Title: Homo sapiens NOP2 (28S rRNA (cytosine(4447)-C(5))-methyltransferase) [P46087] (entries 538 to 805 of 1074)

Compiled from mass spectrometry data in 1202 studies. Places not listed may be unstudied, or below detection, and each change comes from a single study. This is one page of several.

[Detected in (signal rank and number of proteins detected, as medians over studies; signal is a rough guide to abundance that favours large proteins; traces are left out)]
intracellular in epithelial cells (Pseudomonas aeruginosa with Homo sapiens) — rank 1600 of 4200 (1 study)
SW1710 cells — rank 1300 of 2500 (1 study)
786-O cells — rank 1100 of 1900 (2 studies)
LN-229 cells — rank 1300 of 2900 (1 study)
head and neck squamous cell carcinoma tumor — rank 2400 of 9200 (1 study)
pelvis — rank 1900 of 5400 (1 study)
HGEK-16 gingival keratinocytes (Homo sapiens with Aggregatibacter actinomycetemcomitans) — rank 1500 of 3300 (1 study)
MRC-5 cells — rank 1500 of 3500 (1 study)
SCC61 cells — rank 1500 of 3300 (1 study)
microglia — rank 2200 of 7200 (1 study)
HPAF-II cells — rank 1600 of 3800 (2 studies, 1300 to 1900)
skin — rank 1800 of 4700 (5 studies, 1100 to 3300)
pancreatic tumor epithelium — rank 1500 of 3200 (1 study)
pancreas — rank 1800 of 4500 (3 studies, 1200 to 2200)
OMM2.5 cells — rank 1500 of 3400 (1 study)
ALL-SIL cells — rank 1500 of 3300 (1 study)
U251 cells — rank 1900 of 5400 (3 studies, 1100 to 2100)
retinal pigment epithelium — rank 2200 of 7100 (1 study)
WI-38 cells — rank 1300 of 2500 (1 study)
iPSC-derived macrophages — rank 1800 of 4500 (4 studies, 970 to 2500)
adipose-derived stem cells — rank 1500 of 3100 (1 study)
colorectal tumor — rank 1900 of 5100 (4 studies, 990 to 2700)
myospheres — rank 1300 of 2500 (1 study)
transplanted colon organoids — rank 1800 of 4700 (1 study)
pleura — rank 2000 of 5500 (1 study)
peripheral blood mononuclear cells — rank 2100 of 6100 (4 studies, 1200 to 2700)
epidermis — rank 1300 of 2400 (2 studies, 1300 to 1400)
granulosa cells — rank 1700 of 4000 (4 studies, 1400 to 2200)
adrenal gland — rank 2200 of 6900 (2 studies, 2200 to 2300)
synovial fibroblasts — rank 1700 of 4100 (2 studies, 920 to 2500)
bile duct — rank 1800 of 4600 (1 study)
Huh7 cells (Homo sapiens with Poliovirus) — rank 1100 of 1800 (1 study)
brain microvascular endothelial cells — rank 1900 of 4900 (5 studies, 940 to 2100)
dermal lymphatic endothelial cells — rank 1900 of 4600 (1 study)
internal thoracic artery endothelial cells — rank 1500 of 3000 (1 study)
vertebra — rank 2100 of 5700 (1 study)
BT12 cells — rank 1300 of 2400 (1 study)
stem cell-derived islets — rank 1900 of 4700 (1 study)
CD4+ CAR-T cells — rank 2000 of 5100 (1 study)
pancreatic tumor — rank 2500 of 8200 (2 studies, 2300 to 2800)
Hs 766T cells — rank 1400 of 2400 (2 studies, 1200 to 1600)
meibomian gland carcinoma cells — rank 1700 of 3800 (1 study)
Huh7 cells (Homo sapiens with Zika virus) — rank 1200 of 1800 (1 study)
intestine — rank 1400 of 2600 (1 study)
germinal vesicle oocytes — rank 2200 of 6000 (1 study)
brain — rank 2000 of 5100 (3 studies, 1900 to 4100)
double-positive cells — rank 2200 of 5800 (1 study)
bone marrow mesenchymal stromal cells — rank 2000 of 4800 (2 studies, 1700 to 2300)
nasal epithelium ALI culture (Homo sapiens with Severe acute respiratory syndrome coronavirus 2) — rank 1900 of 4300 (1 study)
iPSC-derived cardiomyocytes — rank 2200 of 6000 (7 studies, 680 to 3900)
VM-Cub-1 cells — rank 1400 of 2400 (1 study)
skin fibroblasts — rank 1900 of 4300 (6 studies, 690 to 2600)
epidermis of skin equivalent — rank 1800 of 3700 (1 study)
iPSC-derived dopaminergic neurons — rank 2700 of 8800 (1 study)
myotubes — rank 1800 of 3700 (2 studies, 1500 to 2100)
glioblastoma primary cells — rank 1700 of 3200 (1 study)
cardiac organoids — rank 2200 of 5200 (2 studies, 2000 to 2400)
medulloblastoma — rank 2600 of 7700 (2 studies, 1700 to 3500)
neurons — rank 2300 of 5800 (1 study)
macrophages — rank 1800 of 3600 (2 studies, 1100 to 2500)
nasal epithelium ALI culture — rank 2000 of 4300 (1 study)
kidney organoids — rank 1900 of 3800 (2 studies, 1500 to 2200)
UPMM2 cells — rank 1700 of 3000 (1 study)
bone marrow mesenchymal progenitor cells — rank 1800 of 3500 (1 study)
patient-derived glioblastoma cells — rank 2000 of 4100 (1 study)
craniopharyngioma — rank 1900 of 3600 (1 study)
ventricular zone — rank 1600 of 2600 (1 study)
pancreatic islets — rank 2100 of 4700 (3 studies, 2100 to 2800)
QH cells — rank 1900 of 3500 (1 study)
pancreatic duct-like organoids — rank 2200 of 5000 (2 studies, 2100 to 2300)
exocrine pancreas — rank 2400 of 5800 (2 studies, 2100 to 2600)
umbilical cord blood — rank 1500 of 2200 (1 study)
monocytes — rank 2000 of 3900 (1 study)
epithelial cells — rank 1700 of 2900 (1 study)
HFF-1 cells (Homo sapiens with Monkeypox virus) — rank 1700 of 3000 (1 study)
exocrine pancreas parenchyma — rank 2400 of 5900 (1 study)
monocyte-derived macrophages — rank 2400 of 5700 (5 studies, 1600 to 3200)
neuroepithelial stem cells — rank 1800 of 3200 (1 study)
lung tumor — rank 2200 of 4700 (5 studies, 1700 to 3200)
primary hepatocytes — rank 2400 of 5400 (2 studies, 2300 to 2500)
intestinal epithelial cell monolayers — rank 2400 of 5500 (1 study)
skin organoid epidermis — rank 2700 of 7100 (1 study)
HMEC-1 cells — rank 1900 of 3300 (1 study)
mammary epithelial and breast cancer cell lines — rank 2100 of 4300 (1 study)
articular chondrocytes — rank 2800 of 7200 (1 study)
KGN cells — rank 2100 of 4100 (3 studies, 1900 to 2500)
myoblasts — rank 1900 of 3400 (1 study)
differentiated neural progenitor cells — rank 2500 of 5900 (1 study)
pancreatic stroma — rank 2400 of 5300 (1 study)
low-grade serous ovarian cancer cells — rank 1900 of 3400 (1 study)
endometrium — rank 2100 of 4000 (1 study)
NCH82 cells — rank 1700 of 2600 (1 study)
bronchial epithelial cells (Homo sapiens with Severe acute respiratory syndrome-related coronavirus) — rank 2500 of 5400 (1 study)
myoblasts (Homo sapiens with Zika virus) — rank 2000 of 3300 (1 study)
prostate cancer organoids — rank 2900 of 7100 (1 study)
skeletal muscle — rank 2500 of 5100 (1 study)
telencephalic organoids — rank 2700 of 5900 (1 study)
breast — rank 2900 of 6600 (2 studies, 950 to 4800)
skull — rank 2300 of 4200 (2 studies, 1900 to 2600)
low-density neutrophils — rank 2000 of 3200 (1 study)
bronchial epithelial cells (Homo sapiens with Severe acute respiratory syndrome coronavirus 2) — rank 2600 of 5400 (1 study)
dental pulp stem cells — rank 2400 of 4400 (1 study)
liver — rank 2600 of 5100 (11 studies, middle half 2100 to 3000)
Huh-7 Lunet cells — rank 1900 of 2700 (1 study)
kidney tubulointerstitium — rank 3000 of 6800 (1 study)
pancreatic cancer cell lines — rank 2200 of 3500 (1 study)
Tig120 fibroblasts — rank 2200 of 3500 (1 study)
colon mucosa — rank 2700 of 4900 (1 study)
lung — rank 2700 of 5300 (4 studies, 1200 to 4700)
colon — rank 2500 of 4400 (3 studies, 1800 to 2700)
melanoma — rank 3300 of 7300 (3 studies, 1400 to 3300)
colon goblet cells — rank 3200 of 6800 (1 study)
cardiac microtissue — rank 2200 of 3300 (1 study)
OE19 cells — rank 2200 of 3200 (1 study)
midbrain organoids — rank 3100 of 6300 (1 study)
cortical organoids — rank 2700 of 4900 (3 studies, 2400 to 4000)
hepatocyte spheroids — rank 2400 of 3700 (1 study)
LX-2 cells — rank 3400 of 7300 (2 studies, 3200 to 3600)
organotypic epidermis — rank 3200 of 6700 (1 study)
bone marrow stromal stem cells — rank 2400 of 3700 (1 study)
intermediate monocytes — rank 2600 of 4100 (1 study)
PeTa cells — rank 2500 of 3700 (1 study)
jejunal mucosa — rank 3300 of 6400 (1 study)
brain organoids (Homo sapiens with Oropouche virus) — rank 3000 of 5200 (1 study)
coronary artery smooth muscle cells — rank 2600 of 3800 (1 study)
liver spheroids — rank 3200 of 5900 (1 study)
skin-derived mast cells — rank 2700 of 4100 (1 study)
WaGa cells (Homo sapiens with Merkel cell polyomavirus) — rank 2800 of 4200 (1 study)
lung adenocarcinoma cells — rank 3600 of 7100 (2 studies, 3400 to 3900)
kidney — rank 3100 of 5200 (2 studies, 2600 to 3600)
vertebra bone marrow — rank 3300 of 5400 (1 study)
pelvis bone marrow — rank 3300 of 5500 (1 study)
dentate gyrus — rank 3200 of 4900 (1 study)
jejunal enterocytes — rank 3600 of 6200 (1 study)
kidney cortex — rank 3800 of 6200 (1 study)
synovial membrane — rank 4200 of 7000 (1 study)
intestinal organoid monolayers (Homo sapiens with microbial community) — rank 4400 of 6300 (1 study)

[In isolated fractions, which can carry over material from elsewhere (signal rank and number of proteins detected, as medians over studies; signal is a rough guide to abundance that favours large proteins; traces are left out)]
HCT116 cells, nucleoli — rank 8 of 970 (1 study)
HEK293 cells, chromatin — rank 71 of 4500 (1 study)
H1299 cells, nuclear inclusions — rank 63 of 3300 (1 study)
HEK293T cells, microsomes — rank 120 of 6400 (1 study)
HEK293T cells, polyG inclusions — rank 34 of 520 (1 study)
Huh7 cells, nucleus — rank 110 of 4200 (1 study)
RPE1 cells, chromatin — rank 140 of 4600 (1 study)
U2OS cells, chromatin — rank 130 of 3600 (2 studies, 120 to 140)
KBM-7 cells, chromatin — rank 140 of 3200 (1 study)
HAP1 cells, nucleus — rank 130 of 2400 (1 study)
SU-DHL-5 cells, chromatin — rank 160 of 3400 (1 study)
HEK293 cells, Sarkosyl-soluble fraction — rank 190 of 3300 (1 study)
Huh7 cells, polysomes (Homo sapiens with Poliovirus) — rank 110 of 990 (1 study)
HL-60 cells, nucleus — rank 130 of 1300 (1 study)
Huh7 cells, polysomes — rank 120 of 990 (1 study)
fibroblasts, nucleus — rank 330 of 6600 (1 study)
fibroblasts, nucleus (Homo sapiens with Murine respirovirus) — rank 330 of 6600 (1 study)
Huh7 cells, polysomes (Homo sapiens with Dengue virus) — rank 120 of 880 (1 study)
HCT116 cells, nucleus — rank 230 of 3100 (4 studies, 100 to 450)
Huh7 cells, polysomes (Homo sapiens with Zika virus) — rank 130 of 960 (1 study)
MDA-MB-231 cells, perchloric acid-soluble fraction — rank 100 of 540 (1 study)
REH cells, nucleus — rank 170 of 1400 (1 study)
lung cancer cell lines, culture medium — rank 300 of 4100 (1 study)
naive pluripotent stem cells, chromatin — rank 360 of 5600 (1 study)
HCT116 cells, membranes — rank 240 of 2400 (1 study)
HEK293 cells, nucleus — rank 180 of 1200 (1 study)
HEK293F cells, nucleus — rank 370 of 5100 (1 study)
colorectal cancer cell lines, culture medium — rank 340 of 4100 (1 study)
MDA-MB-231 cells, nucleus — rank 360 of 4600 (1 study)
pancreatic cancer cell lines, culture medium — rank 340 of 4100 (1 study)
HEK293 cells, polysome fractions 11-20 — rank 260 of 2300 (1 study)
iPSC-derived cardiac fibroblast matrix, decellularized extracellular matrix — rank 420 of 5700 (1 study)
foreskin fibroblasts, nucleus — rank 370 of 4500 (1 study)
U2OS cells, nucleus — rank 290 of 2300 (2 studies, 140 to 430)
ARH-77 cells, cell surface — rank 310 of 2500 (1 study)
PC-3 cells, membranes — rank 430 of 4600 (1 study)
MIA PaCa-2 cells, membranes — rank 310 of 2300 (1 study)
cancer-associated fibroblasts, culture medium — rank 460 of 4100 (1 study)
AGS cells, extracellular vesicles (Homo sapiens with Helicobacter pylori) — rank 290 of 1600 (1 study)
IMR-90 cells, insoluble fraction — rank 650 of 7300 (1 study)
KM12L4a cells, culture medium — rank 400 of 2700 (1 study)
MCF7 cells, extracellular vesicles — rank 410 of 2600 (1 study)
PNT2 cells, membranes — rank 440 of 3000 (1 study)
HEK293 cells, polysome fractions 9-10 — rank 440 of 2900 (1 study)
virions (Zaire ebolavirus with Homo sapiens) — rank 470 of 3300 (1 study)
keratinocytes, integrin adhesion complexes — rank 320 of 1500 (1 study)
AGS cells, extracellular vesicles — rank 320 of 1400 (1 study)
breast cancer bone metastatic cells, Dact1 condensates — rank 280 of 1100 (1 study)
HEK293 cells, exported nanoparticle-condensate complexes — rank 450 of 2500 (1 study)
SK-BR-3 cells, membranes — rank 460 of 2500 (1 study)
coronary artery endothelial cells, nucleus — rank 330 of 1200 (1 study)
AMO-1 cells, cell surface — rank 500 of 2600 (3 studies, 360 to 670)
HEK293 cells, nucleoplasm — rank 590 of 3700 (2 studies, 230 to 960)
U2OS cells, microtubule-enriched residue — rank 530 of 2800 (1 study)
NCI-H358 tumoroids, extracellular matrix extract — rank 500 of 2500 (1 study)
Jurkat cells, nucleus — rank 440 of 1900 (1 study)
LoVo cells, extracellular vesicles — rank 460 of 2000 (1 study)
A549 cells, nucleus — rank 420 of 1500 (1 study)
RPMI 8226 cells, cell surface — rank 630 of 3400 (1 study)
HEK293T cells, FUS droplets — rank 540 of 2400 (1 study)
NCI-H358 cells in decellularized lung scaffold, extracellular matrix extract (Homo sapiens with Rattus norvegicus) — rank 610 of 3000 (1 study)
RS4;11 cells, cell surface — rank 600 of 2600 (1 study)
THP-1 macrophages, lipid droplets — rank 470 of 1600 (1 study)
engineered vascular tissue, ECM-enriched extract (guanidine) — rank 1000 of 7800 (1 study)
NCCIT cells, membranes — rank 700 of 3400 (1 study)
MIHA cells, extracellular vesicles — rank 520 of 1800 (1 study)
RPE1 cells, DNA-protein cross-links — rank 580 of 2200 (1 study)
Jurkat cells, extracellular vesicles — rank 750 of 3600 (1 study)
rhabdomyosarcoma cells, membranes — rank 830 of 4500 (1 study)
MIA PaCa-2 cells, culture medium — rank 640 of 2500 (1 study)
L363 cells, cell surface — rank 700 of 3000 (1 study)
SW480 cells, culture medium — rank 950 of 5100 (1 study)
glioblastoma cells, mitochondria-associated membranes — rank 1200 of 7500 (1 study)
EBV B lymphoblastoid cells, cell surface — rank 700 of 2700 (1 study)
REH cells, cell surface — rank 650 of 2300 (1 study)
SEM cells, cell surface — rank 690 of 2400 (1 study)
BEAS-2B cells, nucleus — rank 860 of 3600 (1 study)
BV-173 cells, cell surface — rank 720 of 2500 (1 study)
BLaER1 cells, chromatin — rank 1000 of 4800 (1 study)
16HBE14o- cells, microvesicles — rank 960 of 3800 (1 study)
HCT116 cells, cytoplasm — rank 900 of 3200 (1 study)
kidney organoids, extracellular matrix — rank 970 of 3500 (1 study)
metastatic melanoma tissue, extracellular vesicles — rank 1400 of 6000 (1 study)
NGP cells, plasma membrane — rank 1600 of 5500 (1 study)

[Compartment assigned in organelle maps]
nucleus — U2OS cells, NCI-H1568 cells, NCI-H1975 cells, NCI-H2009 cells, NCI-H727 cells, liver, SGBS adipocytes, SGBS preadipocytes, iNeurons, CFBE41o- cells
nucleus, including nucleolus — HCC827 cells, MCF7 cells, NCI-H322 cells, U251 cells

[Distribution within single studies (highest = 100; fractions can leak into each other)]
HCC1954 cells 100, HCC1937 cells 98, HCC1187 cells 86, SK-BR-3 cells 78, down to HCC70 cells 53
induced pluripotent stem cells 100, embryoid bodies 88, foreskin fibroblasts 55
RKO cells 100, HT-29 cells 73, induced pluripotent stem cells 49
HEL92.1.7 cells 100, SIG-M5 cells 91, UT-7 cells 90, SD-1 cells 88, down to SKM-1 cells 36
A375 cells 100, G-361 cells 92, SK-MEL-3 cells 79, RPMI-7951 cells 66, down to SH-4 cells 41
KYSE-270 cells 100, SU.86.86 cells 66, TT cells 24, COR-L24 cells 9
2102Ep cells 100, embryonic stem cells 27
PNT2 cells membranes 100, SK-BR-3 cells membranes 86, Caco-2 cells membranes 15
induced pluripotent stem cells 100, iPSC-derived endothelial cells 30, HUVEC 27
fractions of trophectoderm stem cells: nanovesicles 100, whole 51
HCT116 cells 100, HEK293T cells 81, U2OS cells 53, RPE1 cells 53
HLE cells 100, HuH-1 cells 98, PLC/PRF/5 cells 91, HLF cells 82, down to SNU-182 cells 27
MIA PaCa-2 cells 100, Panc 10.05 cells 97, SW1990 cells 79, PANC-1 cells 64, down to AsPC-1 cells 53
HLE cells 100, HuH-1 cells 98, PH5CM-LTb1 cells 94, PLC/PRF/5 cells 91, down to SNU-182 cells 27
NCI-H23 cells culture medium 100, NCI-H1975 cells culture medium 33, NCI-H1437 cells culture medium 24
JHOC-5 cells 100, IGROV1 cells 83, A2780 cells 82, CaOV3 cells 80, down to SK-OV-3 cells 23
fractions of neural stem cells: nucleus 100, whole 29, cytosol 27
MOLM-16 cells 100, K562 cells 47, NOMO-1 cells 45
fractions of HEK293T cells: microsomes 100, REEP5-positive ER membrane vesicles 30, whole 28
fractions of HEK293T cells: microsomes 100, whole 42, SEC61b-positive ER membrane vesicles 36
fractions of MDA-MB-231 cells: small extracellular vesicles 100, blebbisomes 36, large extracellular vesicles 32, motile vesicles 11

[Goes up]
primary B cells isolated from human peripheral blood and cultured; EBV infection (2 days) vs uninfected: 2× (n=3)
primary B cells isolated from human peripheral blood and cultured; EBV infection (4 days) vs uninfected: 2.1× (n=3)
primary B cells isolated from human peripheral blood and cultured; EBV infection (7 days) vs uninfected: 1.9× (n=3)
primary B cells isolated from human peripheral blood and cultured; EBV infection (14 days) vs uninfected: 1.5× (n=3)
primary B cells isolated from human peripheral blood and cultured; EBV infection (28 days) vs uninfected: 1.5× (n=3)
chromatin fraction of human BLaER1 cells; ML-792 (SUMOi) vs DMSO, 24 h after induction: 1.5× (n=3)
surgically resected breast tissue from patients with triple-negative breast cancer; triple-negative breast tumor vs matched adjacent non-tumor tissue: 1.8× (n=9)
human Caco-2 cells; TNFa-mix vs untreated: 1.6× (n=6)
extracellular vesicles isolated from the interstitium of human colon tissue; colon tumour vs non-tumour mucosa: 7.7× (n=10)
colon tissue from colorectal cancer patients; colorectal cancer tumor vs adjacent normal tissue: 2.8× (n=45)
cultured human cells; covalent PIN1 inhibitor CL41 vs DMSO: 1.3× (n=2)
adipocytes differentiated in culture from stromal vascular fraction cells of human subcutaneous adipose tissue; rosiglitazone vs solvent control: 1.6× (n=7)
laser-microdissected epithelial cells from human fallopian tube lesions and high-grade serous carcinoma; STIL vs FOXJ1-negative epithelium: 1.5× (n=8)
laser-microdissected epithelial cells from human fallopian tube lesions and high-grade serous carcinoma; invasive carcinoma vs FOXJ1-negative epithelium: 2.1× (n=6)
3D spheroids of primary human hepatocytes; serum-free substitute vs fetal bovine serum at seeding, 1 week culture: 1.5× (n=4)
human HFF-1 foreskin fibroblasts; HCMV infection (72 h) vs mock, in wild-type cells: 1.5× (n=4)
human HMC3 microglial cells; narciclasine (24 h) vs DMSO: 1.5× (n=3)
human HT-29 colorectal adenocarcinoma cells; 50 µM mitragynine (24 h) vs DMSO vehicle: 1.7× (n=5)
human Huh7 hepatoma cells; MERS-CoV infection (24 h) vs mock: 1.3× (n=3)
polysomes isolated from human Huh7 cells; poliovirus (3 h) vs mock: 1.6× (n=3)
polysomes isolated from human Huh7 cells; poliovirus (4 h) vs mock: 2.3× (n=3)
human induced pluripotent stem cells 201B7 vs human dermal fibroblasts HDF1388 in culture; iPSC 201B7 vs parental dermal fibroblasts: 3.2× (n=3)
laser-microdissected inner epidermis (excluding stratum corneum) of human skin biopsies; lesional vs non-lesional skin of psoriasis patients: 1.6× (n=8)
laser-microdissected inner epidermis (excluding stratum corneum) of human skin biopsies; lesional psoriasis skin vs healthy control skin: 1.5× (n=8)